Title: Proteins near TYK2 in human MRC-5/hTERT lung fibroblasts after 2 hours of IFN-α2, TurboID proximity labelling

TYK2 tagged with the biotin ligase TurboID was expressed in hTERT-immortalised MRC-5 lung fibroblasts. The cells were serum-starved, exposed to 1000 IU/mL IFN-α2 for 120 minutes and given biotin for the last 15 minutes. Streptavidin-captured proteins were compared with those from a cytoplasmic TurboID-GFP control with a nuclear export signal. TYK2 is the Janus kinase associated with IFNAR1 in type I interferon signalling.

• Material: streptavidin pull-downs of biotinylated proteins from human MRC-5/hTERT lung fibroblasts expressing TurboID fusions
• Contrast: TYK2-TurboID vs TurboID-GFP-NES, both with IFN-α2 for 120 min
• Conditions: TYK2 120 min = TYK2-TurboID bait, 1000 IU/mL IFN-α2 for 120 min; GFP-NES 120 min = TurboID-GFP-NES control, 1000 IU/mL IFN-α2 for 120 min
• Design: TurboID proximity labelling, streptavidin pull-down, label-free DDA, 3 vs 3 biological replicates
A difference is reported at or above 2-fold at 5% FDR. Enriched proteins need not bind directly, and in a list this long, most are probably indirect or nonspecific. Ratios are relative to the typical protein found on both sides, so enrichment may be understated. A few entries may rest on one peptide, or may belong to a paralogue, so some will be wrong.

Of 1184 proteins compared, 201 were enriched.

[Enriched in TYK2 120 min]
• Integrin alpha-1 (ITGA1)	100x, 3/3 agree
• HLA class I histocompatibility antigen, A alpha chain (HLA-A)	45x, 3/3 agree
• Eukaryotic translation initiation factor 4E transporter (EIF4ENIF1)	43x, 3/3 agree
• Adenomatous polyposis coli protein (APC)	39x, 3/3 agree
• Rho guanine nucleotide exchange factor 10 (ARHGEF10)	29x, 3/3 agree
• Nucleosome assembly protein 1-like 1 (NAP1L1)	29x, 3/3 agree
• Zinc finger protein 281 (ZNF281)	29x, 3/3 agree
• Desmoglein-2 (DSG2)	27x, 3/3 agree
• Prickle-like protein 2 (PRICKLE2)	23x, 3/3 agree
• CD44 antigen (CD44)	22x, 3/3 agree
• E3 ubiquitin-protein ligase PDZRN3 (PDZRN3)	22x, 3/3 agree
• Centrosomal protein of 192 kDa (CEP192)	18x, 3/3 agree
• Platelet-derived growth factor receptor alpha (PDGFRA)	17x, 3/3 agree
• Transcription factor 12 (TCF12)	17x, 3/3 agree
• Liprin-alpha-1 (PPFIA1)	15x, 3/3 agree
• Cystine/glutamate transporter (SLC7A11)	15x, 3/3 agree
• Metalloreductase STEAP3 (STEAP3)	14x, 3/3 agree
• Protein SON (SON)	13x, 3/3 agree
• Liprin-beta-1 (PPFIBP1)	12x, 3/3 agree
• Matrix remodeling-associated protein 8 (MXRA8)	12x, 3/3 agree
• Platelet-derived growth factor receptor beta (PDGFRB)	11x, 3/3 agree
• Cdc42 effector protein 2 (CDC42EP2)	11x, 3/3 agree
• Junction plakoglobin (JUP)	11x, 3/3 agree
• Rap guanine nucleotide exchange factor 6 (RAPGEF6)	9.8x, 2/2 agree
• Integrin beta-1 (ITGB1)	9.3x, 3/3 agree
• Cdc42 effector protein 3 (CDC42EP3)	9.1x, 3/3 agree
• PIH1 domain-containing protein 1 (PIH1D1)	8.8x, 3/3 agree
• G-protein coupled receptor 176 (GPR176)	7.9x, 3/3 agree
• Cell surface glycoprotein MUC18 (MCAM)	7.9x, 3/3 agree
• Neuron navigator 3 (NAV3)	7.8x, 3/3 agree
• Serine/threonine-protein kinase D1 (PRKD1)	7.7x, 3/3 agree
• Probable ATP-dependent RNA helicase DDX46 (DDX46)	7.5x, 3/3 agree
• Partitioning defective 3 homolog (PARD3)	7.5x, 3/3 agree
• Nuclear factor 1 X-type (NFIX)	7.5x, 3/3 agree
• Synaptosomal-associated protein 23 (SNAP23)	7x, 3/3 agree
• Rapamycin-insensitive companion of mTOR (RICTOR)	7x, 3/3 agree
• Flotillin-1 (FLOT1)	6.7x, 3/3 agree
• Target of rapamycin complex 2 subunit MAPKAP1 (MAPKAP1)	6.6x, 3/3 agree
• Nectin-2 (NECTIN2)	6.6x, 3/3 agree
• Endogenous retrovirus group FC1 member 1 Env polyprotein (ERVFC1-1)	6.5x, 3/3 agree
• Alpha-actinin-1 (ACTN1)	6.5x, 3/3 agree
• Palmitoyltransferase ZDHHC5 (ZDHHC5)	6.5x, 3/3 agree
• RNA polymerase II-associated protein 3 (RPAP3)	6.4x, 3/3 agree
• Acetyl-CoA carboxylase 1 (ACACA)	6.4x, 3/3 agree
• Adhesion G protein-coupled receptor A2 (ADGRA2)	6.3x, 3/3 agree
• Solute carrier family 53 member 1 (XPR1)	6.2x, 3/3 agree
• RAD50-interacting protein 1 (RINT1)	6.2x, 3/3 agree
• Tyrosine-protein phosphatase non-receptor type 13 (PTPN13)	6.1x, 3/3 agree
• Carboxy-terminal domain RNA polymerase II polypeptide A small phosphatase 2 (CTDSP2)	6.1x, 3/3 agree
• Amino acid transporter heavy chain SLC3A2 (SLC3A2)	5.9x, 3/3 agree
• Cyclic AMP-responsive element-binding protein 3-like protein 1 (CREB3L1)	5.9x, 3/3 agree
• Protein FAM193A (FAM193A)	5.8x, 3/3 agree
• Dystonin (DST)	5.8x, 3/3 agree
• Cytospin-B (SPECC1)	5.8x, 3/3 agree
• Protein mono-ADP-ribosyltransferase PARP4 (PARP4)	5.7x, 3/3 agree
• Chondroitin sulfate proteoglycan 4 (CSPG4)	5.7x, 3/3 agree
• UDP-N-acetylglucosamine--peptide N-acetylglucosaminyltransferase 110 kDa subunit (OGT)	5.5x, 3/3 agree
• Latent-transforming growth factor beta-binding protein 1 (LTBP1)	5.5x, 3/3 agree
• Rho guanine nucleotide exchange factor 28 (ARHGEF28)	5.5x, 3/3 agree
• Neogenin (NEO1)	5.4x, 3/3 agree
• Nuclear mitotic apparatus protein 1 (NUMA1)	5.1x, 3/3 agree
• Beta/gamma crystallin domain-containing protein 1 (CRYBG1)	5x, 3/3 agree
• Raftlin (RFTN1)	5x, 3/3 agree
• Zinc finger CCCH domain-containing protein 14 (ZC3H14)	4.9x, 3/3 agree
• Partitioning defective 3 homolog B (PARD3B)	4.7x, 3/3 agree
• Sodium-coupled neutral amino acid symporter 2 (SLC38A2)	4.7x, 3/3 agree
• TBC1 domain family member 31 (TBC1D31)	4.6x, 2/2 agree
• Serine/arginine repetitive matrix protein 2 (SRRM2)	4.6x, 3/3 agree
• OTU domain-containing protein 4 (OTUD4)	4.6x, 3/3 agree
• TATA element modulatory factor (TMF1)	4.5x, 3/3 agree
• Utrophin (UTRN)	4.2x, 3/3 agree
• Disks large homolog 5 (DLG5)	4.2x, 3/3 agree
• Extended synaptotagmin-1 (ESYT1)	4.2x, 3/3 agree
• Kinesin-like protein KIF13A (KIF13A)	4.1x, 3/3 agree
• Plasma membrane calcium-transporting ATPase 4 (ATP2B4)	4.1x, 3/3 agree
• Centrosomal protein of 170 kDa protein B (CEP170B)	4x, 3/3 agree
• Collagen alpha-1(III) chain (COL3A1)	3.9x, 3/3 agree
• Thioredoxin-interacting protein (TXNIP)	3.9x, 3/3 agree
• Serine/threonine-protein kinase MRCK beta (CDC42BPB)	3.9x, 3/3 agree
• FERM domain-containing protein 6 (FRMD6)	3.8x, 3/3 agree
• Band 4.1-like protein 5 (EPB41L5)	3.8x, 3/3 agree
• Junctional cadherin 5-associated protein (JCAD)	3.6x, 3/3 agree
• Band 4.1-like protein 2 (EPB41L2)	3.6x, 3/3 agree
• Signal-induced proliferation-associated 1-like protein 1 (SIPA1L1)	3.5x, 3/3 agree
• Alpha-actinin-4 (ACTN4)	3.5x, 3/3 agree
• Nucleosome assembly protein 1-like 4 (NAP1L4)	3.4x, 3/3 agree
• Epidermal growth factor receptor (EGFR)	3.4x, 3/3 agree
• Solute carrier family 2, facilitated glucose transporter member 1 (SLC2A1)	3.3x, 3/3 agree
• Gamma-adducin (ADD3)	3.2x, 3/3 agree
• Serine/threonine-protein phosphatase 6 regulatory ankyrin repeat subunit A (ANKRD28)	3.2x, 3/3 agree
• Catenin delta-1 (CTNND1)	3.2x, 3/3 agree
• Melanoma-associated antigen D2 (MAGED2)	3.1x, 3/3 agree
• Synaptopodin (SYNPO)	3.1x, 3/3 agree
• Ankyrin repeat and KH domain-containing protein 1 (ANKHD1)	3.1x, 3/3 agree
• Symplekin (SYMPK)	3x, 3/3 agree
• Peroxisomal membrane protein PEX14 (PEX14)	3x, 3/3 agree
• Caveolae-associated protein 1 (CAVIN1)	3x, 3/3 agree
• Microtubule-associated protein 1A (MAP1A)	2.9x, 3/3 agree
• Neuron navigator 1 (NAV1)	2.8x, 3/3 agree
• Signal transducer and activator of transcription 1-alpha/beta (STAT1)	2.7x, 3/3 agree
• Caveolin-1 (CAV1)	2.7x, 3/3 agree
• Large ribosomal subunit protein uL24 (RPL26)	2.6x, 3/3 agree
• Gamma-interferon-inducible protein 16 (IFI16)	2.6x, 3/3 agree
• RalBP1-associated Eps domain-containing protein 1 (REPS1)	2.6x, 3/3 agree
• Erbin (ERBIN)	2.6x, 3/3 agree
• PH and SEC7 domain-containing protein 3 (PSD3)	2.5x, 3/3 agree
• Alpha-adducin (ADD1)	2.5x, 3/3 agree
• Kinase D-interacting substrate of 220 kDa (KIDINS220)	2.4x, 3/3 agree
• Centrosomal protein of 170 kDa (CEP170)	2.4x, 3/3 agree
• Spectrin beta chain, non-erythrocytic 1 (SPTBN1)	2.3x, 3/3 agree
• SH3 and multiple ankyrin repeat domains protein 2 (SHANK2)	2.3x, 3/3 agree
• Misshapen-like kinase 1 (MINK1)	2.3x, 3/3 agree
• Ankycorbin (RAI14)	2.3x, 3/3 agree
• Uncharacterized protein FLJ45252 (Q6ZSR9)	2.2x, 3/3 agree
• Large ribosomal subunit protein eL29 (RPL29)	2.1x, 3/3 agree
• Lys-63-specific deubiquitinase BRCC36 (BRCC3)	2.1x, 3/3 agree
• Clathrin interactor 1 (CLINT1)	2.1x, 3/3 agree
• AP-3 complex subunit delta-1 (AP3D1)	2x, 3/3 agree

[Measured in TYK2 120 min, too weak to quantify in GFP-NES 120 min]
• Non-receptor tyrosine-protein kinase TYK2 (TYK2)	3/3 replicates
• Oncostatin-M-specific receptor subunit beta (OSMR)	3/3 replicates
• Protocadherin gamma-B5 (PCDHGB5)	3/3 replicates
• Protein ecdysoneless homolog (ECD)	3/3 replicates
• Roundabout homolog 1 (ROBO1)	3/3 replicates
• Calcium-binding and coiled-coil domain-containing protein 1 (CALCOCO1)	3/3 replicates
• Ephrin-B1 (EFNB1)	3/3 replicates
• Microtubule cross-linking factor 1 (MTCL1)	3/3 replicates
• Ephrin type-A receptor 2 (EPHA2)	3/3 replicates
• 5'-nucleotidase (NT5E)	3/3 replicates
• Endothelin-converting enzyme 1 (ECE1)	3/3 replicates
• Polyadenylate-binding protein-interacting protein 2 (PAIP2)	3/3 replicates
• Kin of IRRE-like protein 1 (KIRREL1)	3/3 replicates
• HLA class I histocompatibility antigen, C alpha chain (HLA-C)	3/3 replicates
• Ubiquitin-like protein ISG15 (ISG15)	3/3 replicates
• E3 ubiquitin-protein ligase Praja-2 (PJA2)	3/3 replicates
• Formin-2 (FMN2)	3/3 replicates
• Ras GTPase-activating protein nGAP (RASAL2)	3/3 replicates
• Junctional adhesion molecule C (JAM3)	3/3 replicates
• Integrin alpha-V (ITGAV)	3/3 replicates
• Pericentriolar material 1 protein (PCM1)	3/3 replicates
• Pleckstrin homology-like domain family B member 2 (PHLDB2)	3/3 replicates
• Methylcrotonoyl-CoA carboxylase beta chain, mitochondrial (MCCC2)	3/3 replicates
• Cdc42 effector protein 4 (CDC42EP4)	3/3 replicates
• Sodium-dependent phosphate transporter 2 (SLC20A2)	3/3 replicates
• Protein phosphatase 1 regulatory subunit 29 (ELFN2)	3/3 replicates
• WD repeat-containing protein 20 (WDR20)	3/3 replicates
• Integrin alpha-6 (ITGA6)	3/3 replicates
• Proton-coupled zinc antiporter SLC30A1 (SLC30A1)	3/3 replicates
• Propionyl-CoA carboxylase beta chain, mitochondrial (PCCB)	3/3 replicates
• Integrin alpha-5 (ITGA5)	3/3 replicates
• Zinc finger SWIM domain-containing protein 8 (ZSWIM8)	3/3 replicates
• E3 ubiquitin-protein ligase HECTD1 (HECTD1)	3/3 replicates
• Liprin-beta-2 (PPFIBP2)	3/3 replicates
• Uncharacterized protein KIAA0232 (KIAA0232)	3/3 replicates
• Protocadherin Fat 4 (FAT4)	3/3 replicates
• Nuclear receptor corepressor 1 (NCOR1)	3/3 replicates
• Dedicator of cytokinesis protein 10 (DOCK10)	3/3 replicates
• Phosphatase and actin regulator 2 (PHACTR2)	3/3 replicates
• Protein FAM171A1 (FAM171A1)	3/3 replicates
• Interferon gamma receptor 1 (IFNGR1)	3/3 replicates
• Interleukin-17 receptor A (IL17RA)	3/3 replicates
• CD99 antigen-like protein 2 (CD99L2)	3/3 replicates
• Ankyrin repeat domain-containing protein 26 (ANKRD26)	3/3 replicates
• Protein FAM171B (FAM171B)	3/3 replicates
• Nuclear factor of activated T-cells, cytoplasmic 4 (NFATC4)	3/3 replicates
• Solute carrier family 12 member 4 (SLC12A4)	3/3 replicates
• MAX gene-associated protein (MGA)	3/3 replicates
• Transient receptor potential cation channel subfamily M member 4 (TRPM4)	3/3 replicates
• Cell surface hyaluronidase CEMIP2 (CEMIP2)	3/3 replicates
• RELT-like protein 1 (RELL1)	3/3 replicates
• Vesicle-associated membrane protein 3 (VAMP3)	3/3 replicates
• Interferon-induced transmembrane protein 3 (IFITM3)	3/3 replicates
• Layilin (LAYN)	3/3 replicates
• Wolframin (WFS1)	3/3 replicates
• Transcription factor JunB (JUNB)	3/3 replicates
• Ribosomal protein S6 kinase delta-1 (RPS6KC1)	3/3 replicates
• Regulation of nuclear pre-mRNA domain-containing protein 2 (RPRD2)	3/3 replicates
• Chromodomain-helicase-DNA-binding protein 6 (CHD6)	3/3 replicates
• Intraflagellar transport protein 43 homolog (IFT43)	3/3 replicates
• Protein TASOR 2 (TASOR2)	3/3 replicates
• Probable ATP-dependent RNA helicase DDX20 (DDX20)	3/3 replicates
• Spindle and centriole-associated protein 1 (SPICE1)	3/3 replicates
• Survival motor neuron protein (SMN1)	3/3 replicates
• Myeloid-associated differentiation marker (MYADM)	3/3 replicates
• Cyclic AMP-dependent transcription factor ATF-6 alpha (ATF6)	3/3 replicates
• NAC-alpha domain-containing protein 1 (NACAD)	3/3 replicates
• Neurogenic locus notch homolog protein 3 (NOTCH3)	3/3 replicates
• Formin-binding protein 4 (FNBP4)	3/3 replicates
• Cell cycle and apoptosis regulator protein 2 (CCAR2)	3/3 replicates
• Amyloid beta precursor protein binding family B member 2 (APBB2)	3/3 replicates
• Plexin-A1 (PLXNA1)	3/3 replicates
• Calcium homeostasis endoplasmic reticulum protein (CHERP)	3/3 replicates
• Zinc finger protein 148 (ZNF148)	3/3 replicates
• Nck-associated protein 5 (NCKAP5)	3/3 replicates
• Microtubule cross-linking factor 2 (MTCL2)	3/3 replicates
• Centrosomal protein of 152 kDa (CEP152)	3/3 replicates
• Adenylate cyclase type 9 (ADCY9)	3/3 replicates
• Flotillin-2 (FLOT2)	3/3 replicates
• Vasorin (VASN)	3/3 replicates
• Integrin beta-5 (ITGB5)	3/3 replicates
• Protein 4.1 (EPB41)	3/3 replicates
• Leucine-rich repeats and immunoglobulin-like domains protein 3 (LRIG3)	3/3 replicates

Besides TYK2 itself and OSMR, which were seen only with the bait, the enriched proteins include adhesion and junction components (integrin alpha-1 and beta-1, DSG2, JUP, CTNND1, NECTIN2) and the growth factor receptors PDGFRA and PDGFRB. This membrane bias is expected for a receptor-bound kinase compared with a cytosolic control.